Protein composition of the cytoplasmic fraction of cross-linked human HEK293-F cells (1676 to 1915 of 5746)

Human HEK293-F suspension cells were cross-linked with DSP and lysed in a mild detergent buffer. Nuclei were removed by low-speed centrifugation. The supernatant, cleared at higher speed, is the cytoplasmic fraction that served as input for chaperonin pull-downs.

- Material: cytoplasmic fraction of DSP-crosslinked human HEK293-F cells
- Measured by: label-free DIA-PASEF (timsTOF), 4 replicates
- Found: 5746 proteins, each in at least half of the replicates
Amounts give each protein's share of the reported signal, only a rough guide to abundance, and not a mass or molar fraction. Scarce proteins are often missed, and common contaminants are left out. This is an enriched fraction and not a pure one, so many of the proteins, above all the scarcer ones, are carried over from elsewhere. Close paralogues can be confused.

gene name	name	amount (ppm)	found in	annotated in
DYNLRB1	Dynein light chain roadblock-type 1	78	4/4	
NLN	Neurolysin, mitochondrial	78	4/4	mitochondrion and cytoplasm
SYK	Tyrosine-protein kinase SYK	78	4/4	cell membrane and cytoplasm
LIG3	DNA ligase 3	78	4/4	mitochondrion and nucleus
DYNLL1	Dynein light chain 1, cytoplasmic	78	4/4	cytoplasm and cytoskeleton
TXLNA	Alpha-taxilin	78	4/4	
GSK3A	Glycogen synthase kinase-3 alpha	78	4/4	
TMED10	Transmembrane emp24 domain-containing protein 10	78	4/4	endoplasmic reticulum and Golgi
RBM12	RNA-binding protein 12	78	4/4	nucleus
PRKCI	Protein kinase C iota type	78	4/4	cytoplasm and membrane
DDX42	ATP-dependent RNA helicase DDX42	78	4/4	cytoplasm and nucleus
PACSIN2	Protein kinase C and casein kinase substrate in neurons protein 2	78	4/4	cytoplasm and cytoskeleton
GRPEL1	GrpE protein homolog 1, mitochondrial	78	4/4	mitochondrion
EXOC2	Exocyst complex component 2	78	4/4	midbody and midbody ring
YY1	Transcriptional repressor protein YY1	78	4/4	nucleus
NAPA	Alpha-soluble NSF attachment protein	78	4/4	cell membrane
AARS2	Alanine--tRNA ligase, mitochondrial	78	4/4	mitochondrion
JPT2	Jupiter microtubule associated homolog 2	78	4/4	cytoplasm and nucleus
POFUT1	GDP-fucose protein O-fucosyltransferase 1	78	4/4	endoplasmic reticulum
GRK2	Beta-adrenergic receptor kinase 1	78	4/4	cytoplasm and cell membrane
PDCL	Phosducin-like protein	77	4/4	cell projection and cilium
MRPL40	Large ribosomal subunit protein mL40	77	4/4	mitochondrion
ARFGAP1	ADP-ribosylation factor GTPase-activating protein 1	77	4/4	cytoplasm and Golgi
CUL2	Cullin-2	77	4/4	nucleus
GBF1	Golgi-specific brefeldin A-resistance guanine nucleotide exchange factor 1	77	4/4	
IRGQ	Immunity-related GTPase family Q protein	77	4/4	lysosome and cytoplasmic vesicle
IBA57	Iron-sulfur cluster assembly factor IBA57, mitochondrial	77	4/4	mitochondrion
NUTF2	Nuclear transport factor 2	77	4/4	cytoplasm and cytosol
SNX12	Sorting nexin-12	77	4/4	membrane
PRUNE1	Exopolyphosphatase PRUNE1	77	4/4	cytoplasm and nucleus
NIF3L1	NIF3-like protein 1	76	4/4	cytoplasm and nucleus
SNAP29	Synaptosomal-associated protein 29	76	4/4	cytoplasm and Golgi
CALD1	Caldesmon 1	76	4/4	
CHMP2B	Charged multivesicular body protein 2b	76	4/4	cytoplasm and cytosol
GET4	Golgi to ER traffic protein 4 homolog	76	4/4	cytoplasm and cytosol
ARSA	Arylsulfatase A	76	4/4	endoplasmic reticulum and lysosome
FAIM	Fas apoptotic inhibitory molecule 1	76	4/4	cytoplasm
USP11	Ubiquitin carboxyl-terminal hydrolase 11	76	4/4	nucleus and cytoplasm
IVD	Isovaleryl-CoA dehydrogenase, mitochondrial	76	4/4	mitochondrion
MAP7D1	MAP7 domain-containing protein 1	76	4/4	cytoplasm and cytoskeleton
MSTO1	Protein misato homolog 1	76	4/4	mitochondrion and cytoplasm
PRPF8	Pre-mRNA-processing-splicing factor 8	75	4/4	nucleus
DHX29	ATP-dependent RNA helicase DHX29	75	4/4	cytoplasm
SURF2	Surfeit locus protein 2	75	4/4	
USP15	Ubiquitin carboxyl-terminal hydrolase 15	75	4/4	cytoplasm and nucleus
CPSF3	Cleavage and polyadenylation specificity factor subunit 3	75	4/4	nucleus
STK3	Serine/threonine-protein kinase 3	75	4/4	cytoplasm and nucleus
ASPH	Aspartyl/asparaginyl beta-hydroxylase	75	4/4	endoplasmic reticulum and sarcoplasmic reticulum membrane
HLTF	Helicase-like transcription factor	75	4/4	cytoplasm and nucleus
ZRANB2	Zinc finger Ran-binding domain-containing protein 2	75	4/4	nucleus
ARL6IP1	ADP-ribosylation factor-like protein 6-interacting protein 1	75	4/4	endomembrane system and endoplasmic reticulum
PPP6R3	Protein phosphatase 6 regulatory subunit 3	75	4/4	
LARS2	Leucine--tRNA ligase, mitochondrial	75	4/4	mitochondrion
EEFSEC	Selenocysteine-specific elongation factor	75	4/4	cytoplasm and nucleus
NME3	Nucleoside diphosphate kinase 3	75	4/4	mitochondrion and cytoplasm
ARHGEF2	Rho guanine nucleotide exchange factor 2	75	4/4	cytoplasm and cytoskeleton
NAA25	N-alpha-acetyltransferase 25, NatB auxiliary subunit	75	4/4	cytoplasm
RBMX	RNA-binding motif protein, X chromosome	74	4/4	nucleus
ZNG1B	Zinc-regulated GTPase metalloprotein activator 1B	74	4/4	nucleus
EMC1	ER membrane protein complex subunit 1	74	4/4	endoplasmic reticulum
MAPK9	Mitogen-activated protein kinase 9	74	4/4	cytoplasm and nucleus
SYNGR2	Synaptogyrin-2	74	4/4	cytoplasmic vesicle membrane and cytoplasmic vesicle
PSMG2	Proteasome assembly chaperone 2	74	4/4	nucleus
USP7	Ubiquitin carboxyl-terminal hydrolase 7	74	4/4	nucleus and cytoplasm
FOXK1	Forkhead box protein K1	74	4/4	nucleus and cytoplasm
PSME4	Proteasome activator complex subunit 4	74	4/4	cytoplasm and cytosol
SDF2L1	Stromal cell-derived factor 2-like protein 1	74	4/4	endoplasmic reticulum
AAMDC	Mth938 domain-containing protein	74	4/4	cytoplasm
KLC4	Kinesin light chain 4	74	4/4	cytoplasm and cytoskeleton
NAGK	N-acetyl-D-glucosamine kinase	74	4/4	
SORT1	Sortilin	74	4/4	Golgi and endosome membrane
PNO1	RNA-binding protein PNO1	74	4/4	nucleus and nucleolus
GSN	Gelsolin	74	4/4	cytoplasm and cytoskeleton
NQO2	Ribosyldihydronicotinamide dehydrogenase [quinone]	74	4/4	cytoplasm
ACAA1	3-ketoacyl-CoA thiolase, peroxisomal	74	4/4	peroxisome
ANKRD17	Ankyrin repeat domain-containing protein 17	73	4/4	cytoplasm and nucleus
RABGAP1	Rab GTPase-activating protein 1	73	4/4	cytoplasm and cytosol
ARHGAP17	Rho GTPase-activating protein 17	73	4/4	membrane and cytoplasm
MAN2B1	Lysosomal alpha-mannosidase	73	4/4	lysosome
MCCC2	Methylcrotonoyl-CoA carboxylase beta chain, mitochondrial	73	4/4	mitochondrion
E9PSI1	Transmembrane 9 superfamily member	73	4/4	
PTGR2	Prostaglandin reductase 2	73	4/4	cytoplasm
ATP5F1E/ATP5F1EP2	ATP synthase F(1) complex subunit epsilon, mitochondrial	73	4/4	mitochondrion
AGTRAP	Type-1 angiotensin II receptor-associated protein	73	4/4	endoplasmic reticulum and Golgi
UFC1	Ubiquitin-fold modifier-conjugating enzyme 1	73	4/4	
DSP	Desmoplakin	73	4/4	cell junction and desmosome
RPAP3	RNA polymerase II-associated protein 3	73	4/4	
NUCB2	Nucleobindin-2	73	4/4	Golgi and membrane
PPIE	Peptidyl-prolyl cis-trans isomerase E	73	4/4	nucleus
BYSL	Bystin	73	4/4	cytoplasm and nucleus
VPS25	Vacuolar protein-sorting-associated protein 25	73	4/4	cytoplasm and endosome membrane
HLA-A	HLA class I histocompatibility antigen, A alpha chain	73	4/4	cell membrane and endoplasmic reticulum
AHNAK	Neuroblast differentiation-associated protein AHNAK	73	4/4	nucleus
LAMTOR2	Ragulator complex protein LAMTOR2	73	4/4	late endosome membrane and lysosome
TRIP12		73	4/4	
STX12	Syntaxin-12	73	4/4	endosome membrane and Golgi
TMEM97	Sigma intracellular receptor 2	72	4/4	rough endoplasmic reticulum membrane and nucleus
HCFC1	Host cell factor 1	72	4/4	
PPP3CC	Serine/threonine-protein phosphatase 2B catalytic subunit gamma isoform	72	3/4	mitochondrion
RRM2B	Ribonucleoside-diphosphate reductase subunit M2 B	72	4/4	cytoplasm and nucleus
FAM114A2	Protein FAM114A2	72	4/4	
UBAP2	Ubiquitin-associated protein 2	72	4/4	nucleus and chromosome
CRTAP	Cartilage-associated protein	72	4/4	secreted and extracellular space
MACROD1	ADP-ribose glycohydrolase MACROD1	72	4/4	nucleus
STT3A	Dolichyl-diphosphooligosaccharide--protein glycosyltransferase subunit STT3A	72	4/4	endoplasmic reticulum
TARS2	Threonine--tRNA ligase, mitochondrial	72	4/4	mitochondrion
SF3B6	Splicing factor 3B subunit 6	72	4/4	nucleus
PYCR1	Pyrroline-5-carboxylate reductase 1, mitochondrial	72	4/4	mitochondrion
TFRC	Transferrin receptor protein 1	72	4/4	cell membrane and melanosome
PGRMC1	Membrane-associated progesterone receptor component 1	72	4/4	microsome membrane and smooth endoplasmic reticulum membrane
PSPH	Phosphoserine phosphatase	72	4/4	cytoplasm and cytosol
RANBP3	Ran-binding protein 3	72	4/4	cytoplasm and nucleus
STOML2	Stomatin-like protein 2, mitochondrial	72	4/4	cell membrane and mitochondrion
PPP4R2	Serine/threonine-protein phosphatase 4 regulatory subunit 2	71	4/4	cytoplasm and cytoskeleton
AQR	RNA helicase aquarius	71	4/4	nucleus and nucleoplasm
DHRS4	Dehydrogenase/reductase SDR family member 4	71	4/4	peroxisome and nucleus
MRPL58	Large ribosomal subunit protein mL62	71	4/4	mitochondrion
PPIL4	Peptidyl-prolyl cis-trans isomerase-like 4	71	4/4	nucleus
FRG1	Protein FRG1	71	4/4	nucleus and cajal body
PPP1R12A	Protein phosphatase 1 regulatory subunit 12A	71	4/4	cytoplasm and cytoskeleton
PMM2	Phosphomannomutase 2	71	4/4	cytoplasm
RBP1	Retinol-binding protein 1	71	4/4	cytoplasm and lipid droplet
LAMTOR1	Ragulator complex protein LAMTOR1	71	4/4	lysosome and late endosome membrane
STAMBP	STAM-binding protein	71	4/4	nucleus and membrane
ASMTL	Probable bifunctional dTTP/UTP pyrophosphatase/methyltransferase protein	71	4/4	
TOLLIP	Toll-interacting protein	71	4/4	cytoplasm and endosome
IGBP1	Immunoglobulin-binding protein 1	71	4/4	cytoplasm
CTSA	Lysosomal protective protein	71	4/4	lysosome
FLII	Protein flightless-1 homolog	71	4/4	nucleus and cytoplasm
PLOD3	Multifunctional procollagen lysine hydroxylase and glycosyltransferase LH3	71	4/4	rough endoplasmic reticulum and endoplasmic reticulum
FMR1	Fragile X messenger ribonucleoprotein 1	71	4/4	cytoplasm and cytoplasmic ribonucleoprotein granule
SUCLA2	Succinate--CoA ligase [ADP-forming] subunit beta, mitochondrial	71	4/4	mitochondrion
AMPD2	AMP deaminase 2	71	4/4	
LAMTOR4	Ragulator complex protein LAMTOR4	71	4/4	lysosome
RAB18	Ras-related protein Rab-18	71	4/4	endoplasmic reticulum and Golgi
ROCK2	Rho-associated protein kinase 2	71	4/4	cytoplasm and cell membrane
GSTK1	Glutathione S-transferase kappa 1	71	4/4	peroxisome
GNL3	Guanine nucleotide-binding protein-like 3	70	4/4	nucleus and nucleolus
GNAI1	Guanine nucleotide-binding protein G(i) subunit alpha-1	70	4/4	nucleus and cytoplasm
DNPEP	Aspartyl aminopeptidase	70	4/4	cytoplasm
OSBP	Oxysterol-binding protein 1	70	4/4	cytoplasm and cytosol
GIGYF2	GRB10-interacting GYF protein 2	70	4/4	
ARPC1B	Actin-related protein 2/3 complex subunit 1B	70	4/4	cytoplasm and cytoskeleton
ALDH16A1	Aldehyde dehydrogenase family 16 member A1	70	4/4	
PSAP	Prosaposin	70	4/4	lysosome and secreted
FAHD1	Oxaloacetate tautomerase FAHD1, mitochondrial	70	4/4	mitochondrion and cytoplasm
COMMD2	COMM domain-containing protein 2	70	4/4	cytoplasm
PTPN1	Tyrosine-protein phosphatase non-receptor type 1	70	4/4	endoplasmic reticulum
MLEC	Malectin	70	4/4	endoplasmic reticulum
NDUFB9	NADH dehydrogenase [ubiquinone] 1 beta subcomplex subunit 9	70	4/4	mitochondrion
STK4	Serine/threonine-protein kinase 4	70	4/4	cytoplasm and nucleus
PRKAA2	5'-AMP-activated protein kinase catalytic subunit alpha-2	70	4/4	cytoplasm and nucleus
RSL1D1	Ribosomal L1 domain-containing protein 1	70	4/4	nucleus and nucleolus
SEC24A	Protein transport protein Sec24A	69	4/4	cytoplasmic vesicle and copii-coated vesicle membrane
TSPAN3	Tetraspanin-3	69	4/4	membrane
GALE	UDP-glucose 4-epimerase	69	4/4	
DHRS11	Dehydrogenase/reductase SDR family member 11	69	4/4	secreted
HIKESHI	Protein Hikeshi	69	4/4	cytoplasm and cytosol
CYFIP1	Cytoplasmic FMR1-interacting protein 1	69	4/4	cytoplasm and perinuclear region
MACF1	Microtubule actin crosslinking factor 1	69	4/4	
CLN5	Bis(monoacylglycero)phosphate synthase CLN5	69	4/4	lysosome and membrane
ATP5PO	ATP synthase peripheral stalk subunit OSCP, mitochondrial	69	4/4	mitochondrion
DCK	Deoxycytidine kinase	69	4/4	nucleus
ILVBL	2-hydroxyacyl-CoA lyase 2	69	4/4	endoplasmic reticulum
DAP3	Small ribosomal subunit protein mS29	68	4/4	mitochondrion
SMC1A	Structural maintenance of chromosomes protein 1A	68	4/4	nucleus and chromosome
CSTF3	Cleavage stimulation factor subunit 3	68	4/4	nucleus
PAPOLA	Poly(A) polymerase alpha	68	4/4	cytoplasm and nucleus
YARS2	Tyrosine--tRNA ligase, mitochondrial	68	4/4	mitochondrion
MRPL19	Large ribosomal subunit protein bL19m	68	4/4	mitochondrion
COL6A1	Collagen alpha-1(VI) chain	68	4/4	secreted and extracellular space
LCMT1	Leucine carboxyl methyltransferase 1	68	4/4	
UBE2D2	Ubiquitin-conjugating enzyme E2 D2	68	4/4	
AS3MT	Arsenite methyltransferase	68	4/4	cytoplasm and cytosol
TMOD3	Tropomodulin-3	68	4/4	cytoplasm and cytoskeleton
RPP30	Ribonuclease P protein subunit p30	68	4/4	nucleus and nucleolus
VARS2	Valine--tRNA ligase, mitochondrial	68	4/4	mitochondrion
PLBD2	Putative phospholipase B-like 2	68	4/4	lysosome
ABCF3	ATP-binding cassette sub-family F member 3	68	4/4	
CNOT3	CCR4-NOT transcription complex subunit 3	68	4/4	cytoplasm and nucleus
SLC3A2	Amino acid transporter heavy chain SLC3A2	68	4/4	apical cell membrane and cell membrane
UBE2E1	Ubiquitin-conjugating enzyme E2 E1	68	4/4	nucleus
DDX46	Probable ATP-dependent RNA helicase DDX46	67	4/4	nucleus and cajal body
NUP205	Nuclear pore complex protein Nup205	67	4/4	nucleus and nuclear pore complex
MYO1B	Unconventional myosin-Ib	67	4/4	
HACL1	2-hydroxyacyl-CoA lyase 1	67	4/4	peroxisome
AP3S1	AP-3 complex subunit sigma-1	67	4/4	Golgi and cytoplasmic vesicle membrane
NIPSNAP2	Protein NipSnap homolog 2	67	4/4	mitochondrion
GCA	Grancalcin	67	4/4	cytoplasm and cytoplasmic granule membrane
TRMT10C	tRNA methyltransferase 10 homolog C	67	4/4	mitochondrion
EXOSC8	Exosome complex component RRP43	67	4/4	cytoplasm and nucleus
HIBADH	3-hydroxyisobutyrate dehydrogenase, mitochondrial	67	4/4	mitochondrion
EXOSC4	Exosome complex component RRP41	67	4/4	cytoplasm and nucleus
ARHGEF1	Rho guanine nucleotide exchange factor 1	67	4/4	
ELOB	Elongin-B	67	4/4	nucleus
HOOK3	Protein Hook homolog 3	67	4/4	cytoplasm and cytoskeleton
CHID1	Chitinase domain-containing protein 1	66	4/4	secreted and lysosome
CLPP	ATP-dependent Clp protease proteolytic subunit, mitochondrial	66	4/4	mitochondrion
CBS	Cystathionine beta-synthase	66	4/4	cytoplasm and nucleus
DLAT	Dihydrolipoyllysine-residue acetyltransferase component of pyruvate dehydrogenase complex, mitochondrial	66	4/4	mitochondrion
TCAF1	TRPM8 channel-associated factor 1	66	4/4	cell membrane
NUP107	Nuclear pore complex protein Nup107	66	4/4	nucleus and nuclear pore complex
ARL6IP5	PRA1 family protein 3	66	4/4	endoplasmic reticulum and cell membrane
HTATSF1	17S U2 SnRNP complex component HTATSF1	66	4/4	nucleus and chromosome
EHD1	EH domain-containing protein 1	66	4/4	recycling endosome membrane and early endosome membrane
TBRG4	FAST kinase domain-containing protein 4	66	4/4	mitochondrion
CERS2	Ceramide synthase 2	66	4/4	endoplasmic reticulum
GCSH	Glycine cleavage system H protein, mitochondrial	66	4/4	mitochondrion
FUCA2	Plasma alpha-L-fucosidase	66	4/4	secreted
NUP155	Nuclear pore complex protein Nup155	66	4/4	nucleus and nuclear pore complex
PRKAA1	5'-AMP-activated protein kinase catalytic subunit alpha-1	66	4/4	cytoplasm and nucleus
DNASE2	Deoxyribonuclease-2-alpha	66	4/4	lysosome
STAT3	Signal transducer and activator of transcription 3	66	4/4	cytoplasm and nucleus
HDHD2	Haloacid dehalogenase-like hydrolase domain-containing protein 2	65	4/4	
STOM	Stomatin	65	4/4	cell membrane and cytoplasm
DCPS	m7GpppX diphosphatase	65	4/4	cytoplasm and nucleus
MTPN	Myotrophin	65	4/4	cytoplasm and nucleus
GLS	Glutaminase kidney isoform, mitochondrial	65	4/4	mitochondrion and cytoplasm
VPS33B	Vacuolar protein sorting-associated protein 33B	65	4/4	late endosome membrane and lysosome
CCNA2	Cyclin-A2	65	4/4	nucleus and cytoplasm
UBE2H	Ubiquitin-conjugating enzyme E2 H	65	4/4	
JPT1	Jupiter microtubule associated homolog 1	65	4/4	nucleus and cytoplasm
THUMPD1	THUMP domain-containing protein 1	65	4/4	
SRSF6	Serine/arginine-rich splicing factor 6	65	4/4	nucleus
GTF2E1	General transcription factor IIE subunit 1	64	4/4	nucleus
MTREX	Exosome RNA helicase MTR4	64	4/4	nucleus and nucleoplasm
ATP5F1C	ATP synthase F(1) complex subunit gamma, mitochondrial	64	4/4	mitochondrion
COQ8A	Atypical kinase COQ8A, mitochondrial	64	4/4	mitochondrion
WDR82	WD repeat-containing protein 82	64	4/4	nucleus and chromosome
QTRT2	Queuine tRNA-ribosyltransferase accessory subunit 2	64	4/4	cytoplasm and mitochondrion
ATP6V1D	V-type proton ATPase subunit D	64	4/4	membrane and cytoplasmic vesicle
SNX15	Sorting nexin-15	64	4/4	cytoplasm and membrane
CSNK2A2	Casein kinase II subunit alpha'	64	4/4	nucleus and cytoplasm
PLPBP	Pyridoxal phosphate homeostasis protein	64	4/4	
ARIH1	E3 ubiquitin-protein ligase ARIH1	64	4/4	cytoplasm and nucleus
PPP2R5E	Serine/threonine-protein phosphatase 2A 56 kDa regulatory subunit epsilon isoform	64	4/4	cytoplasm
CDC5L	Cell division cycle 5-like protein	64	4/4	nucleus and cytoplasm
AKAP12	A-kinase anchor protein 12	64	4/4	cytoplasm and cell cortex
RECQL	ATP-dependent DNA helicase Q1	64	4/4	nucleus
TOP2A	DNA topoisomerase 2-alpha	64	4/4	cytoplasm and nucleus